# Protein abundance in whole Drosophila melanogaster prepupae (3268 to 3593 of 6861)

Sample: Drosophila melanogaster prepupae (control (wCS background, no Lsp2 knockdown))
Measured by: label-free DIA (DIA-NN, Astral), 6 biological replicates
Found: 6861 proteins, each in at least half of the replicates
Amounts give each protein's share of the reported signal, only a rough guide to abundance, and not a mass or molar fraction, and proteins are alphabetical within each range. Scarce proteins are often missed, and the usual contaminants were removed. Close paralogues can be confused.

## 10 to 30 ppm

| gene name | description |
| --- | --- |
| Abi | Abelson interacting protein, isoform D |
| AdamTS-A | ADAM metallopeptidase with thrombospondin type 1 motif A, isoform B |
| Adcy1 | Adenylate cyclase 1 |
| AhcyL2 | Adenosylhomocysteinase-like 2 |
| alc | Alicorn, isoform A |
| anon-EST:fe1H12 | Uncharacterized protein, isoform E |
| anon-EST:Posey113 | Uncharacterized protein, isoform B |
| anon-WO0118547.182 | Uncharacterized protein, isoform F |
| Antdh | Antdh |
| Arfip | Arfaptin |
| Arp5 | Actin-related protein 5 |
| Art4 | Probable histone-arginine methyltransferase CARMER |
| Atu | Another transcription unit protein |
| babos | Babos, isoform A |
| bbg | Big bang, isoform C |
| BcDNA:GH02340 | FI03949p |
| BcDNA:GH02439 | Uncharacterized protein, isoform H |
| BcDNA:LD22339 | 5'-deoxynucleotidase HDDC2 |
| BcDNA:RH31685 | FI20128p1 |
| BcDNA:RH70154 | FI09204p |
| Bin1 | Histone deacetylase complex subunit SAP18 |
| BNIP3 | BNIP3, isoform C |
| bocks | LEM domain-containing protein Bocksbeutel |
| BOD1 | Biorientation defective 1, isoform E |
| brp | Bruchpilot, isoform J |
| Bug22 | Cilia- and flagella-associated protein 20 |
| bun | Protein bunched, class 2/F/G isoform |
| Cad87A | Cadherin-87A |
| CanA1 | Serine/threonine-protein phosphatase 2B catalytic subunit 1 |
| CBP | Sarcoplasmic calcium-binding protein, isoform C |
| Ccdc6 | LD23434p |
| Ccz1 | Vacuolar fusion protein CCZ1 homolog |
| CdGAPr | GTPase-activating protein CdGAPr |
| Cdk7 | Cyclin-dependent kinase 7 |
| CG10038 | FAM172 family protein homolog CG10038 |
| CG11583 | Ribosome biogenesis protein BRX1 homolog |
| CG12492 | Uncharacterized protein, isoform G |
| cg1316 | RE70333p |
| CG13191 | LYR motif-containing protein 2 |
| CG14286 | UPF0488 protein CG14286 |
| CG15655 | Uncharacterized protein, isoform D |
| CG15743 | Putative inositol monophosphatase 3 |
| CG18508 | UPF0729 protein CG18508 |
| CG2061 | LanC-like protein 3 homolog |
| CG2614 | eEF1A lysine and N-terminal methyltransferase homolog |
| CG31035 | WD repeat-containing protein 44 |
| CG3434 | Queuine tRNA-ribosyltransferase accessory subunit 2 |
| CG3884 | RE21371p |
| CG42325 | Uncharacterized protein, isoform A |
| CG5240 | Peptidase S1 domain-containing protein |
| CG5356 | U6 snRNA-associated Sm-like protein LSm4 |
| CG5584 | MIP05773p |
| CG6448 | Uncharacterized protein, isoform K |
| CG6712 | Probable ribosome production factor 1 |
| CG7741 | CWF19-like protein 1 homolog |
| cg9143 | RNA helicase |
| CG9216 | Uncharacterized protein, isoform F |
| CG9286 | Protein BCCIP homolog |
| chb | CLIP-associating protein |
| chico | Insulin receptor substrate 1 |
| conv | Acid labile subunit |
| Coq6 | Ubiquinone biosynthesis monooxygenase COQ6, mitochondrial |
| Coq7 | 5-demethoxyubiquinone hydroxylase, mitochondrial |
| CoRest | REST corepressor |
| corn | Cornetto, isoform D |
| Cpes | Ceramide phosphoethanolamine synthase |
| Cpr62Bc | Cuticular protein 62Bc, isoform A |
| crb | Crumbs, isoform C |
| crim | UPAR/Ly6 domain-containing protein crim |
| CT18477 | GH08155p |
| CT23878 | LD30178p |
| cu | Nocturnin |
| cue | Protein cueball |
| Cyp310a1 | Probable cytochrome P450 310a1 |
| Cyp4p1 | Cytochrome P450 4p1 |
| Cyp4p3 | Probable cytochrome P450 4p3 |
| Cyp6a17 | Probable cytochrome P450 6a17 |
| Cyp6a21 | Probable cytochrome P450 6a21 |
| cyst | Cysts, isoform A |
| Daao1 | RE49860p |
| dare | NADPH:adrenodoxin oxidoreductase, mitochondrial |
| DCP1 | Decapping protein 1, isoform A |
| DCTN4-p62 | Dynactin subunit 4 |
| Dmel\CG10194 | GH04973p |
| Dmel\CG10418 | U6 snRNA-associated Sm-like protein LSm2 |
| Dmel\CG10472 | RE65433p |
| Dmel\CG10505 | Uncharacterized protein |
| Dmel\CG11550 | CRAL-TRIO domain-containing protein |
| Dmel\CG11857 | Uncharacterized protein, isoform C |
| Dmel\CG12224 | NADP-dependent oxidoreductase domain-containing protein |
| Dmel\CG12576 | RE18169p |
| Dmel\CG13001 | RE69682p |
| Dmel\CG14787 | EG:BACN32G11.4 protein |
| Dmel\CG14963 | LP21536p |
| Dmel\CG15019 | GEO12024p1 |
| Dmel\CG15210 | Uncharacterized protein |
| Dmel\CG1671 | LD47550p |
| Dmel\CG16721 | LD23868p |
| Dmel\CG16727 | LP02775p |
| Dmel\CG16756 | lysozyme |
| Dmel\CG16762 | LP12691p |
| Dmel\CG17266 | Peptidyl-prolyl cis-trans isomerase |
| Dmel\CG17343 | Cell division cycle protein 26 homolog |
| Dmel\CG17660 | GH17801p |
| Dmel\CG2070 | NADP-retinol dehydrogenase |
| Dmel\CG2076 | RH72958p |
| Dmel\CG2100 | GM13341p |
| Dmel\CG2201 | RE24176p |
| Dmel\CG3163 | LD24355p |
| Dmel\CG3420 | RE40412p |
| Dmel\CG3860 | Oxysterol-binding protein |
| Dmel\CG4041 | LD42868p |
| Dmel\CG4213 | Uncharacterized protein, isoform A |
| Dmel\CG4239 | GH25683p |
| Dmel\CG43346 | LD39232p2 |
| Dmel\CG4617 | LD46272p |
| Dmel\CG46385 | polynucleotide adenylyltransferase |
| Dmel\CG4829 | Uncharacterized protein, isoform E |
| Dmel\CG5116 | FI04601p |
| Dmel\CG5447 | Ras modification protein ERF4 |
| Dmel\CG5567 | Glycerol-3-phosphate phosphatase |
| Dmel\CG6310 | AT03632p |
| Dmel\CG6337 | RE20049p |
| Dmel\CG6656 | GH19849p |
| Dmel\CG7246 | RE67794p |
| Dmel\CG7255 | Uncharacterized protein, isoform F |
| Dmel\CG7488 | GTPase Era, mitochondrial |
| Dmel\CG7518 | Uncharacterized protein, isoform F |
| Dmel\CG7739 | RE36966p |
| Dmel\CG8132 | omega-amidase |
| Dmel\CG8915 | FI18001p1 |
| Dmel\CG9427 | GH19763p |
| Dmel\CG9449 | Uncharacterized protein, isoform K |
| Dmel\CG9578 | TIP41-like protein |
| Dmel\CG9673 | trypsin |
| Dmel\CG9903 | P3 protein |
| Doa | Darkener of apricot, isoform R |
| dor | Vacuolar protein sorting-associated protein 18 homolog |
| dos | Protein daughter of sevenless |
| DPCoAC | Mitochondrial coenzyme A transporter SLC25A42 |
| Dpit47 | DNA polymerase interacting tetratricopeptide repeat-containing, protein of 47 kDa |
| drosha | ribonuclease III |
| Dyb | Dystrobrevin |
| eas | Ethanolamine kinase |
| Eato | Engulfment ABC transporter in the ovary, isoform B |
| ebi | F-box-like/WD repeat-containing protein ebi |
| Efa6 | PH and SEC7 domain-containing protein |
| Egfr | Receptor protein-tyrosine kinase |
| Eip63E | Ecdysone-induced protein 63E, isoform N |
| Elp1 | Elongator complex protein 1 |
| ena | Protein enabled |
| EndoG | Endonuclease |
| Ero1L | Ero1-like protein |
| Exo70 | Exocyst complex component 7 |
| FCHo2 | Uncharacterized protein, isoform A |
| FER | Tyrosine-protein kinase Fer |
| flfl | Serine/threonine-protein phosphatase 4 regulatory subunit 3 |
| Frq1 | Frequenin-1 |
| ft | Cadherin-related tumor suppressor |
| FucTB | Alpha-(1,3)-fucosyltransferase B |
| GAA1 | Glycosylphosphatidylinositol anchor attachment 1 |
| galla-1 | MIP18 family protein galla-1 |
| galla-2 | MIP18 family protein galla-2 |
| Galphai | G protein alpha i subunit |
| GatA | Glutamyl-tRNA(Gln) amidotransferase subunit A, mitochondrial |
| Gbp1 | GEO12066p1 |
| Gclc | Glutamate--cysteine ligase |
| gfzf | GST-containing FLYWCH zinc-finger protein |
| gh18008 | GH06388p |
| Gli | FI18641p1 |
| Gmppb | Mannose-1-phosphate guanylyltransferase catalytic subunit beta |
| Gprk1 | G protein-coupled receptor kinase 1 |
| grh | Protein grainyhead |
| GstZ1 | Probable maleylacetoacetate isomerase 1 |
| Gug | Grunge, isoform F |
| Hacd1 | Very-long-chain (3R)-3-hydroxyacyl-CoA dehydratase |
| hang | Zinc finger protein hangover |
| HBS1 | Protein HBS1 |
| Hcs | Holocarboxylase synthetase, isoform C |
| hebe | GH10642p |
| HERC2 | Probable E3 ubiquitin-protein ligase HERC2 |
| Hf | GH03980p |
| Hmbs | hydroxymethylbilane synthase |
| homer | Homer, isoform E |
| hop | Tyrosine-protein kinase hopscotch |
| HSP20 | NudC domain-containing protein 1 |
| hyd | E3 ubiquitin-protein ligase hyd |
| ifc | Sphingolipid delta(4)-desaturase DES1 |
| IntS2 | Integrator complex subunit 2 |
| isoQC | Glutaminyl-peptide cyclotransferase |
| Kal1 | FI03681p |
| Kaz | E3 ubiquitin-protein transferase MAEA |
| kis | Kismet, isoform D |
| l(2)05287 | FI12406p |
| LD24471 | LD24471p |
| Liprin-gamma | Liprin-gamma, isoform E |
| LManV | Alpha-mannosidase |
| Lrp4 | IP21864p |
| magu | Magu, isoform F |
| Mal-A2 | Maltase A2 |
| mats | MOB kinase activator-like 1 |
| Mcm2 | DNA replication licensing factor Mcm2 |
| Mdr49 | Multidrug resistance protein homolog 49 |
| mdu | Meduse |
| mge | Mitochondrial import receptor subunit TOM22 homolog |
| milt | Trafficking kinesin-binding protein milt |
| Miox | Inositol oxygenase |
| mod(mdg4) | Modifier of mdg4 |
| MRG15 | NuA4 complex subunit EAF3 homolog |
| Mrp5 | Multidrug resistance protein 5, isoform E |
| mRpL13 | Large ribosomal subunit protein uL13m |
| mRpL2 | Mitochondrial ribosomal protein L2 |
| mRpL4 | Large ribosomal subunit protein uL4m |
| mRpL9 | Large ribosomal subunit protein bL9m |
| mRpS2 | Mitochondrial ribosomal protein S2 |
| mRpS26 | Small ribosomal subunit protein mS26 |
| Naa35 | N-alpha-acetyltransferase 35, NatC auxiliary subunit homolog |
| Naa40 | N-alpha-acetyltransferase 40 |
| Nak | non-specific serine/threonine protein kinase |
| Naus | CTTNBP2 N-terminal-like protein |
| NC2beta | Protein Dr1 |
| Ncoa6 | Nuclear receptor coactivator 6, isoform F |
| Neos | Neosin, isoform A |
| NimB2 | HL01444p |
| Nprl3 | GATOR complex protein NPRL3 |
| Nt5c | FI20020p1 |
| numb | Protein numb |
| Nup154 | Nuclear pore complex protein Nup154 |
| Nup75 | Nuclear pore complex protein Nup75 |
| Nup93-2 | Nuclear pore protein |
| Patj | Patj homolog |
| Patr-1 | Protein associated with topo II related-1, isoform A |
| Pbgs | Delta-aminolevulinic acid dehydratase |
| PCID2 | PCI domain-containing protein 2 homolog |
| pea | ATP-dependent RNA helicase DHX8 |
| peng | Protein penguin |
| Pex16 | Peroxisomal membrane protein PEX16 |
| Pi3K21B | Pi3K21B, isoform B |
| Pi4KIIalpha | Phosphatidylinositol 4-kinase type 2 |
| Pi4KIIIalpha | 1-phosphatidylinositol 4-kinase |
| Pits | Protein interacting with Ttk69 and Sin3A, isoform D |
| Pngl | Peptide-N(4)-(N-acetyl-beta-glucosaminyl)asparagine amidase |
| PNKP | FI07206p |
| Polr2L | DNA-directed RNA polymerases I, II, and III subunit RPABC5 |
| PP2C | GM14138p |
| ptch | 28S rRNA (uridine-N(3))-methyltransferase |
| PTPMT1 | Phosphatidylglycerophosphatase and protein-tyrosine phosphatase 1 |
| Rab3 | Ras-related protein Rab-3 |
| Rab39 | FI07418p |
| Rbp9 | RNA-binding protein 9, isoform J |
| Rcc1 | Regulator of chromosome condensation |
| ref(2)P | Protein ref(2)P |
| Rexo5 | LD29573p |
| Rga | Regulator of gene activity |
| Rhau | RNA helicase |
| RhoGAP102A | Rho GTPase activating protein at 102A, isoform D |
| RhoGAP1A | GH15984p |
| rogdi | Protein rogdi |
| RpI1 | DNA-directed RNA polymerase I subunit RPA1 |
| Rrp5 | rRNA biogenesis protein RRP5 |
| rudhira | Rudhira, isoform G |
| ry | Xanthine dehydrogenase |
| SA1 | LD34181p |
| SamDC | S-adenosylmethionine decarboxylase proenzyme |
| SCAR | Wiskott-Aldrich syndrome protein family member |
| Sec15 | Exocyst complex component 6 |
| Sec20 | IP18173p |
| SelR | Methionine-R-sulfoxide reductase B1 |
| SF1 | Branchpoint-bridging protein |
| Sf3b1 | Splicing factor 3b subunit 1, isoform A |
| sgl | UDP-glucose 6-dehydrogenase |
| sick | Sickie, isoform L |
| Sil1 | Nucleotide exchange factor Sil1 |
| sktl | Phosphatidylinositol 4-phosphate 5-kinase type-1 sktl |
| SmE | Probable small nuclear ribonucleoprotein E |
| Smyd4-4 | SET and MYND domain-containing protein 4 |
| Snmp1 | Sensory neuron membrane protein 1 |
| sno | Protein strawberry notch |
| SNRPG | Probable small nuclear ribonucleoprotein G |
| Snx21 | Sorting nexin 21, isoform B |
| SP170 | Peptidase S1 domain-containing protein |
| spag | RNA polymerase II-associated protein 3 |
| spz | Protein spaetzle |
| Srrm234 | Serine-arginine repetitive matrix 2/3/4, isoform F |
| stv | Starvin, isoform E |
| sud1 | Prolyl 3-hydroxylase sudestada1 |
| Syf2 | Pre-mRNA-splicing factor Syf2 |
| Syx18 | Syntaxin-18 |
| Tailor | Terminal uridylyltransferase Tailor |
| Targ2 | GH17661p |
| Tbc1d15-17 | TBC1 domain family member 15 |
| TfIIB | Transcription initiation factor IIB |
| Tgt | Queuine tRNA-ribosyltransferase catalytic subunit |
| Tmem208 | Transmembrane protein 208 |
| tnc | Tenectin isoform 1 |
| toc | Toucan, isoform A |
| Tomosyn | Tomosyn, isoform C |
| TotC | Protein Turandot C |
| trio | Trio, isoform A |
| Tspo | GH02075p |
| Tsr1 | Pre-rRNA-processing protein TSR1 homolog |
| Ttc7 | Tetratricopeptide repeat domain 7, isoform A |
| tum | Rac GTPase-activating protein 1 |
| tweek | Tweek, isoform H |
| udt | LD32918p |
| Ufsp2 | Probable Ufm1-specific protease 2 |
| Ugt301D1 | UDP-glucuronosyltransferase |
| Ugt36E1 | UDP-glucuronosyltransferase |
| Unc-76 | LD08195p |
| uncNacbeta | Transcription factor BTF3 |
| Usp39 | ubiquitinyl hydrolase 1 |
| Usp8 | Ubiquitin carboxyl-terminal hydrolase |
| Veneno | Tudor domain-containing protein 1 |
| VGlut2 | Sialin |
| vih | Ubiquitin-conjugating enzyme E2 C |
| Vps36 | Vacuolar protein-sorting-associated protein 36 |
| Vrp1 | Verprolin 1, isoform G |
| wap | DDB1- and CUL4-associated factor 7 |
| Wbp2 | WW domain binding protein 2, isoform D |
| Wdr62 | WD repeat domain 62, isoform C |
| wds | Protein will die slowly |
| Wrb | AT11343p |
| yip7 | Machete |
| Yp2 | Vitellogenin-2 |
| Ziz | Zizimin, isoform D |
| Zpr1 | Zinc finger protein ZPR1 |